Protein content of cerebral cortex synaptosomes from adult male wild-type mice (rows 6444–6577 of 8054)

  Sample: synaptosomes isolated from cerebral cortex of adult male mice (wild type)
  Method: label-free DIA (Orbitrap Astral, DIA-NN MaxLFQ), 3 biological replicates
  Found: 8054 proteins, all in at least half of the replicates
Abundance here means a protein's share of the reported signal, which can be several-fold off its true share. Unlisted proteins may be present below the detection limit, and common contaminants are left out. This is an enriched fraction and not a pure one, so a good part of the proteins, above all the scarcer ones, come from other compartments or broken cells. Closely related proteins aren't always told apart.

6444. Tor1aip1 Torsin-1A-interacting protein 1 [Q921T2] | 1.5 ppm, annotated in: nucleus
6445. Pxn Paxillin [Q8VI36] | 1.5 ppm, annotated in: cytoplasm and cytoskeleton
6446. Bbs5 BBSome complex member BBS5 [Q9CZQ9] | 1.5 ppm, annotated in: cell projection and cilium membrane
6447. Tab3 TGF-beta-activated kinase 1 and MAP3K7-binding protein 3 [Q571K4] | 1.5 ppm
6448. Ehd2 EH domain-containing protein 2 [Q8BH64] | 1.5 ppm, annotated in: cell membrane and membrane
6449. N4bp3 NEDD4-binding protein 3 [Q8C7U1] | 1.5 ppm, annotated in: cytoplasmic vesicle and cell projection
6450. Wdr73 Integrator complex assembly factor WDR73 [Q9CWR1] | 1.5 ppm, annotated in: cytoplasm and cytoskeleton
6451. Mturn Maturin [Q8CGA4] | 1.5 ppm, annotated in: cytoplasm
6452. Rpusd4 Pseudouridylate synthase RPUSD4, mitochondrial [Q9CWX4] | 1.5 ppm, annotated in: mitochondrion and nucleus
6453. Snx24 Sorting nexin-24 [Q9CRB0] | 1.5 ppm, annotated in: cytoplasmic vesicle membrane
6454. Lingo3 Leucine-rich repeat and immunoglobulin-like domain-containing nogo receptor-interacting protein 3 [Q6GQU6] | 1.5 ppm, annotated in: membrane
6455. Cabp1 Calcium-binding protein 1 [Q9JLK7] | 1.5 ppm
6456. Dhrs11 Dehydrogenase/reductase SDR family member 11 [Q3U0B3] | 1.5 ppm, annotated in: secreted
6457. Ift88 Intraflagellar transport protein 88 homolog [Q61371] | 1.5 ppm, annotated in: cytoplasm and cytoskeleton
6458. Fbxo31 F-box only protein 31 [Q3TQF0] | 1.5 ppm, annotated in: cytoplasm and cytoskeleton
6459. Fbxo4 F-box only protein 4 [Q8CHQ0] | 1.5 ppm, annotated in: cytoplasm
6460. Cnot4 CCR4-NOT transcription complex subunit 4 [Q8BT14] | 1.5 ppm, annotated in: cytoplasm and nucleus
6461. Bcl11a BCL11 transcription factor A [Q9QYE3] | 1.5 ppm, annotated in: cytoplasm and nucleus
6462. Il34 Interleukin-34 [Q8R1R4] | 1.5 ppm, annotated in: secreted
6463. Trabd TraB domain-containing protein [Q99JY4] | 1.5 ppm
6464. Cfap300 Cilia- and flagella-associated protein 300 [Q8CC70] | 1.5 ppm, annotated in: cytoplasm and cytoskeleton
6465. Lrch3 DISP complex protein LRCH3 [Q8BVU0] | 1.5 ppm, annotated in: cytoplasm
6466. B3galt2 Beta-1,3-galactosyltransferase 2 [O54905] | 1.4 ppm, annotated in: Golgi
6467. Tcf4 Transcription factor 4 [Q60722] | 1.4 ppm, annotated in: nucleus
6468. Ibtk Inhibitor of Bruton tyrosine kinase [Q6ZPR6] | 1.4 ppm, annotated in: cytoplasm and membrane
6469. Traf2 TNF receptor-associated factor 2 [P39429] | 1.4 ppm, annotated in: cytoplasm
6470. Gtpbp8 GTP-binding protein 8 [Q9CY28] | 1.4 ppm
6471. Gas6 Growth arrest-specific protein 6 [Q61592] | 1.4 ppm, annotated in: secreted
6472. Mpped2 Metallophosphoesterase MPPED2 [Q9CZJ0] | 1.4 ppm
6473. Trip4 Activating signal cointegrator 1 [Q9QXN3] | 1.4 ppm, annotated in: nucleus and cytoplasm
6474. Casd1 N-acetylneuraminate (7)9-O-acetyltransferase [Q7TN73] | 1.4 ppm, annotated in: Golgi
6475. Rusc1 AP-4 complex accessory subunit RUSC1 [Q8BG26] | 1.4 ppm, annotated in: cytoplasm and nucleus
6476. Ciao3 Cytosolic iron-sulfur assembly component 3 [Q7TMW6] | 1.4 ppm
6477. Psme3ip1 PSME3-interacting protein [Q91WE2] | 1.4 ppm, annotated in: nucleus
6478. Mif4gd MIF4G domain-containing protein [Q3UBZ5] | 1.4 ppm, annotated in: cytoplasm and nucleus
6479. Arhgap20 Rho GTPase-activating protein 20 [Q6IFT4] | 1.4 ppm
6480. Tbc1d9 TBC1 domain family member 9 [Q3UYK3] | 1.4 ppm
6481. Akr1b8 Aldose reductase-related protein 2 [P45377] | 1.4 ppm, annotated in: cytoplasm
6482. Cfh Complement factor H [P06909] | 1.4 ppm, annotated in: secreted
6483. Ints7 Integrator complex subunit 7 [Q7TQK1] | 1.4 ppm, annotated in: nucleus and chromosome
6484. Cox10 Protoheme IX farnesyltransferase, mitochondrial [Q8CFY5] | 1.4 ppm, annotated in: mitochondrion
6485. Fut11 GDP-fucose protein O-fucosyltransferase 4 [Q8BHC9] | 1.4 ppm, annotated in: endoplasmic reticulum
6486. Trim33 E3 ubiquitin-protein ligase TRIM33 [Q99PP7] | 1.4 ppm, annotated in: nucleus
6487. Kng1 Kininogen-1 [O08677] | 1.4 ppm, annotated in: secreted and extracellular space
6488. Nsun4 | 1.4 ppm
6489. Cobll1 Cordon-bleu protein-like 1 [Q3UMF0] | 1.4 ppm
6490. Acvr2a Activin receptor type-2A [P27038] | 1.4 ppm, annotated in: cell membrane
6491. Itga7 Integrin alpha-7 [Q61738] | 1.4 ppm, annotated in: membrane
6492. Wdfy2 WD repeat and FYVE domain-containing protein 2 [Q8BUB4] | 1.4 ppm, annotated in: endosome and early endosome
6493. Tmem63a Mechanosensitive cation channel TMEM63A [Q91YT8] | 1.4 ppm, annotated in: lysosome and early endosome membrane
6494. Gnl3l Guanine nucleotide-binding protein-like 3-like protein [Q6PGG6] | 1.4 ppm, annotated in: nucleus and nucleolus
6495. Slc11a2 Natural resistance-associated macrophage protein 2 [P49282] | 1.4 ppm, annotated in: Golgi and early endosome membrane
6496. Bbs4 BBSome complex member BBS4 [Q8C1Z7] | 1.4 ppm, annotated in: cytoplasm and cytoskeleton
6497. Pon3 Serum paraoxonase/lactonase 3 [Q62087] | 1.4 ppm, annotated in: secreted and extracellular space
6498. Nfia Nuclear factor 1 A-type [Q02780] | 1.4 ppm, annotated in: nucleus
6499. Cyp2j6 Cytochrome P450 2J6 [O54750] | 1.4 ppm, annotated in: endoplasmic reticulum and microsome membrane
6500. Syt14 Synaptotagmin-14 [Q7TN84] | 1.4 ppm, annotated in: membrane
6501. Ppp1r14c Protein phosphatase 1 regulatory subunit 14C [Q8R4S0] | 1.4 ppm, annotated in: endomembrane system
6502. Aldh1a2 Retinal dehydrogenase 2 [Q62148] | 1.4 ppm, annotated in: cytoplasm
6503. Fgfr1 Fibroblast growth factor receptor 1 [P16092] | 1.4 ppm, annotated in: cell membrane and nucleus
6504. Eif4enif1 Eukaryotic translation initiation factor 4E transporter [Q9EST3] | 1.4 ppm, annotated in: cytoplasm and nucleus
6505. Pex12 Peroxisome assembly protein 12 [Q8VC48] | 1.4 ppm, annotated in: peroxisome
6506. Ndor1 NADPH-dependent diflavin oxidoreductase 1 [A2AI05] | 1.4 ppm, annotated in: cytoplasm and perinuclear region
6507. Tm7sf2 Delta(14)-sterol reductase TM7SF2 [Q71KT5] | 1.4 ppm, annotated in: endoplasmic reticulum and microsome membrane
6508. Myo1e Unconventional myosin-Ie [E9Q634] | 1.4 ppm, annotated in: cytoplasm and cell junction
6509. Cntnap5c Contactin-associated protein like 5-3 [Q0V8T7] | 1.4 ppm, annotated in: membrane
6510. Lpp Lipoma-preferred partner homolog [Q8BFW7] | 1.4 ppm, annotated in: nucleus and cytoplasm
6511. Evi2a Protein EVI2A [P20934] | 1.4 ppm, annotated in: membrane
6512. Inpp5e Phosphatidylinositol polyphosphate 5-phosphatase type IV [Q9JII1] | 1.4 ppm, annotated in: cytoplasm and cytoskeleton
6513. Zc3h12b | 1.4 ppm
6514. Tubgcp5 Gamma-tubulin complex component 5 [Q8BKN5] | 1.4 ppm, annotated in: cytoplasm and cytoskeleton
6515. Prpf38b Pre-mRNA-splicing factor 38B [Q80SY5] | 1.4 ppm, annotated in: nucleus
6516. Tspan5 Tetraspanin-5 [P62080] | 1.4 ppm, annotated in: cell membrane
6517. Tax1bp3 Tax1-binding protein 3 [Q9DBG9] | 1.4 ppm, annotated in: cytoplasm and nucleus
6518. Ypel5 Protein yippee-like 5 [P62700] | 1.4 ppm, annotated in: nucleus and cytoplasm
6519. Rapgef3 Rap guanine nucleotide exchange factor 3 [Q8VCC8] | 1.4 ppm, annotated in: cytoplasm and membrane
6520. Ecd Protein ecdysoneless homolog [Q9CS74] | 1.4 ppm, annotated in: cytoplasm and nucleus
6521. Pdcd2 Programmed cell death protein 2 [P46718] | 1.4 ppm, annotated in: nucleus
6522. Ctnnbl1 Beta-catenin-like protein 1 [Q9CWL8] | 1.4 ppm, annotated in: nucleus
6523. Uck2 Uridine-cytidine kinase 2 [Q99PM9] | 1.4 ppm
6524. Hmgb3 High mobility group protein B3 [O54879] | 1.4 ppm, annotated in: nucleus and chromosome
6525. St7 Suppressor of tumorigenicity 7 protein [Q99M96] | 1.4 ppm, annotated in: membrane
6526. Slc38a7 Sodium-coupled neutral amino acid transporter 7 [Q8BWH0] | 1.4 ppm, annotated in: lysosome and cell projection
6527. Egln1 Egl nine homolog 1 [Q91YE3] | 1.4 ppm, annotated in: cytoplasm and nucleus
6528. Gbp2 Guanylate-binding protein 2 [Q9Z0E6] | 1.4 ppm, annotated in: cytoplasmic vesicle membrane and Golgi
6529. Klhdc9 Kelch domain-containing protein 9 [Q3USL1] | 1.4 ppm
6530. Anxa1 Annexin A1 [P10107] | 1.4 ppm, annotated in: nucleus and cytoplasm
6531. Slc35b2 Adenosine 3'-phospho 5'-phosphosulfate transporter 1 [Q91ZN5] | 1.3 ppm, annotated in: Golgi
6532. Trir Telomerase RNA component interacting RNase [Q9D735] | 1.3 ppm
6533. Ilrun Protein ILRUN [Q3TT38] | 1.3 ppm, annotated in: cytoplasm and nucleus
6534. Fam107a Actin-associated protein FAM107A [Q78TU8] | 1.3 ppm, annotated in: nucleus and cytoplasm
6535. Msh2 DNA mismatch repair protein Msh2 [P43247] | 1.3 ppm, annotated in: nucleus and chromosome
6536. Ano6 Anoctamin-6 [Q6P9J9] | 1.3 ppm, annotated in: cell membrane
6537. Srebf2 Sterol regulatory element-binding protein 2 [Q3U1N2] | 1.3 ppm, annotated in: endoplasmic reticulum and Golgi
6538. Gtpbp10 GTP-binding protein 10 [Q8K013] | 1.3 ppm, annotated in: nucleus and nucleolus
6539. Znf598 E3 ubiquitin-protein ligase ZNF598 [Q80YR4] | 1.3 ppm, annotated in: cytoplasm and cytosol
6540. Rbm42 RNA-binding protein 42 [Q91V81] | 1.3 ppm, annotated in: nucleus and cytoplasm
6541. Pdyn Proenkephalin-B [O35417] | 1.3 ppm, annotated in: secreted
6542. Slc39a14 Metal cation symporter ZIP14 [Q75N73] | 1.3 ppm, annotated in: cell membrane and apical cell membrane
6543. Tmem229a Transmembrane protein 229A [B9EJI9] | 1.3 ppm, annotated in: membrane
6544. Mknk1 MAP kinase-interacting serine/threonine-protein kinase 1 [O08605] | 1.3 ppm
6545. Ube3d E3 ubiquitin-protein ligase E3D [Q8BX13] | 1.3 ppm, annotated in: cytoplasm
6546. Man1c1 | 1.3 ppm
6547. Bloc1s2 Biogenesis of lysosome-related organelles complex 1 subunit 2 [Q9CWG9] | 1.3 ppm, annotated in: cytoplasm and cytoskeleton
6548. Gskip GSK3B-interacting protein [Q8BGR8] | 1.3 ppm, annotated in: cytoplasm and nucleus
6549. Exosc4 Exosome complex component RRP41 [Q921I9] | 1.3 ppm, annotated in: cytoplasm and nucleus
6550. Ift57 Intraflagellar transport protein 57 homolog [Q8BXG3] | 1.3 ppm, annotated in: cell projection and cilium
6551. Gstt2 Glutathione S-transferase theta-2 [Q61133] | 1.3 ppm, annotated in: cytoplasm and cytosol
6552. Rad50 DNA repair protein RAD50 [P70388] | 1.3 ppm, annotated in: nucleus and chromosome
6553. Ubxn2a UBX domain-containing protein 2A [Q99KJ0] | 1.3 ppm, annotated in: Golgi and endoplasmic reticulum
6554. Tmem205 Transmembrane protein 205 [Q91XE8] | 1.3 ppm, annotated in: membrane
6555. Upp1 Uridine phosphorylase 1 [P52624] | 1.3 ppm
6556. Lrrc58 Leucine-rich repeat-containing protein 58 [Q3UGP9] | 1.3 ppm
6557. Pld4 5'-3' exonuclease PLD4 [Q8BG07] | 1.3 ppm, annotated in: endoplasmic reticulum and Golgi
6558. Ppm1k Protein phosphatase Mn(2+)-dependent 1K [Q8BXN7] | 1.3 ppm, annotated in: mitochondrion
6559. Nfx1 Transcriptional repressor NF-X1 [B1AY10] | 1.3 ppm, annotated in: nucleus
6560. Tmlhe Trimethyllysine dioxygenase, mitochondrial [Q91ZE0] | 1.3 ppm, annotated in: mitochondrion
6561. Itgb1bp1 Integrin beta-1-binding protein 1 [O35671] | 1.3 ppm, annotated in: nucleus and cytoplasm
6562. Cfap410 Cilia- and flagella-associated protein 410 [Q8C6G1] | 1.3 ppm, annotated in: cell projection and cilium
6563. Ttc33 Tetratricopeptide repeat protein 33 [Q9D6K7] | 1.3 ppm
6564. Akap8l A-kinase anchor protein 8-like [Q9R0L7] | 1.3 ppm, annotated in: nucleus and pml body
6565. Dohh Deoxyhypusine hydroxylase [Q99LN9] | 1.3 ppm
6566. Man1a1 Mannosyl-oligosaccharide 1,2-alpha-mannosidase IA [P45700] | 1.3 ppm, annotated in: Golgi
6567. Nup43 Nucleoporin Nup43 [P59235] | 1.3 ppm, annotated in: chromosome and centromere
6568. Tnfaip8l2 Tumor necrosis factor alpha-induced protein 8-like protein 2 [Q9D8Y7] | 1.3 ppm, annotated in: cytoplasm and nucleus
6569. Pcmtd2 Protein-L-isoaspartate O-methyltransferase domain-containing protein 2 [Q8BHD8] | 1.3 ppm, annotated in: cytoplasm
6570. Glce D-glucuronyl C5-epimerase [Q9EPS3] | 1.3 ppm, annotated in: Golgi
6571. Phlpp2 PH domain leucine-rich repeat-containing protein phosphatase 2 [Q8BXA7] | 1.3 ppm, annotated in: cytoplasm and membrane
6572. Wdr18 WD repeat-containing protein 18 [Q4VBE8] | 1.3 ppm, annotated in: nucleus and nucleolus
6573. Dph6 Diphthine--ammonia ligase [Q9CQ28] | 1.3 ppm
6574. Shh Sonic hedgehog protein [Q62226] | 1.3 ppm, annotated in: endoplasmic reticulum and Golgi
6575. Ccdc120 Coiled-coil domain-containing protein 120 [A2AEV7] | 1.3 ppm, annotated in: cytoplasm and cytoskeleton
6576. Lmln Leishmanolysin-like peptidase [Q8BMN4] | 1.3 ppm, annotated in: cytoplasm and lipid droplet
6577. Herpud2 Homocysteine-responsive endoplasmic reticulum-resident ubiquitin-like domain member 2 protein [Q9JJC9] | 1.3 ppm, annotated in: membrane